== Parkinson disease protein 7 homolog (PARK7), Sus scrofa ==

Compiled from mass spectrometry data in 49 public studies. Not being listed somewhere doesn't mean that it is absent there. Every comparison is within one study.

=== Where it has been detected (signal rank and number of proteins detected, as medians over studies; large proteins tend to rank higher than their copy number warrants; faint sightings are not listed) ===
  fermented sausage (Sus scrofa with Lactococcus lactis)  rank 39 of 1900 (1 study)
  cerebral cortex  rank 63 of 4600 (1 study)
  oocytes  rank 45 of 1700 (1 study)
  peripheral blood mononuclear cells  rank 70 of 2800 (1 study)
  caudate nucleus  rank 99 of 5100 (1 study)
  lung  rank 95 of 4200 (2 studies, 89 to 100)
  kidney  rank 85 of 3300 (1 study)
  left ventricle  rank 130 of 5000 (1 study)
  endometrium  rank 130 of 5100 (1 study)
  skeletal muscle  rank 82 of 1900 (2 studies, 71 to 94)
  airway leukocytes  rank 94 of 2400 (1 study)
  pancreatic ductal organoids  rank 180 of 8300 (1 study)
  right ventricle  rank 140 of 5000 (1 study)
  left atrium  rank 150 of 5200 (1 study)
  lung lower lobe  rank 120 of 3200 (1 study)
  right atrium  rank 160 of 5200 (1 study)
  lung upper lobe  rank 120 of 2900 (1 study)
  pancreas  rank 190 of 6500 (2 studies, 140 to 230)
  longissimus dorsi muscle  rank 170 of 5100 (1 study)
  liver  rank 140 of 3700 (2 studies, 100 to 190)
  skeletal muscle  rank 69 of 780 (1 study)
  articular cartilage  rank 60 of 520 (1 study)
  duodenum  rank 180 of 3500 (1 study)
  heart left ventricle  rank 160 of 2400 (2 studies, 150 to 160)
  sperm  rank 130 of 1700 (1 study)
  distal colon  rank 220 of 3200 (1 study)
  breast  rank 210 of 2200 (1 study)
  jejunum  rank 280 of 3500 (1 study)
  sperm  rank 210 of 1500 (2 studies, 120 to 300)
  lung  rank 290 of 2800 (2 studies, 200 to 390)
  heart  rank 220 of 1400 (1 study)
  proximal colon  rank 350 of 3500 (1 study)
  ileum  rank 350 of 3300 (1 study)
  jejunum  rank 230 of 1300 (1 study)
  heart  rank 310 of 2400 (1 study)
  jejunum (Sus scrofa domesticus with Porcine epidemic diarrhea virus)  rank 230 of 1300 (1 study)
  vocal fold  rank 260 of 1600 (1 study)
  bladder urothelium  rank 150 of 490 (1 study)
  glomerulus  rank 260 of 1400 (1 study)
  pituitary gland  rank 590 of 6400 (1 study)
  anterior pituitary cells  rank 730 of 6400 (1 study)
  IPEC-J2 cells (Sus scrofa with Salmonella enterica)  rank 430 of 2100 (1 study)
  stomach fundus  rank 480 of 2400 (1 study)
  IPEC-J2 cells  rank 460 of 2000 (1 study)
  granulosa cells  rank 650 of 3700 (2 studies, 600 to 710)
  cerebrospinal fluid  rank 300 of 740 (1 study)
  stomach pylorus  rank 660 of 3000 (1 study)
  artery  rank 660 of 2100 (1 study)
  blood plasma  rank 470 of 1000 (1 study)
  cecum  rank 920 of 3500 (1 study)
  small intestine submucosa  rank 720 of 1300 (1 study)

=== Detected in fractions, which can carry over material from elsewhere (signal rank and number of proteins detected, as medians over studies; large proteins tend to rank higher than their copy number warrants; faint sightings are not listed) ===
  liver, cytosol  rank 42 of 1300 (1 study)
  seminal plasma, extracellular vesicles  rank 96 of 1500 (4 studies, 78 to 110)
  liver, microsomes  rank 120 of 1800 (1 study)
  gastric parietal cells, stimulation-associated vesicles  rank 280 of 2400 (1 study)
  gastric parietal cells, tubulovesicles  rank 300 of 2400 (1 study)
  artery, decellularized extracellular matrix  rank 350 of 2400 (1 study)
  liver, microsomes  rank 450 of 1600 (1 study)

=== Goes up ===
  abdominal sepsis with early APRV vs sham laparotomy — blood plasma of female Yorkshire pigs depleted of abundant proteins, 36 h into the experiment — 2x (n=4)
  6 months vs 0 months old, large-body Lijiang pigs — longissimus dorsi muscle of large-body Lijiang pigs — 3.4x (n=3)
  6 months vs 0 months old, small-body Lijiang pigs — longissimus dorsi muscle of small-body Lijiang pigs — 3.3x (n=3)
  storage at -2 C for 25 days vs fresh — exudate from pork longissimus lumborum muscle, peptides below 10 kDa — 4.2x (n=3)
  storage at 4 C for 15 days vs fresh — exudate from pork longissimus lumborum muscle, peptides below 10 kDa — 4.5x (n=3)

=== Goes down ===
  Duchenne muscular dystrophy model (DMD exon 52 deletion) vs wild type — skeletal muscle (tibialis cranialis) of 3.5-month-old pigs — 2x (n=3)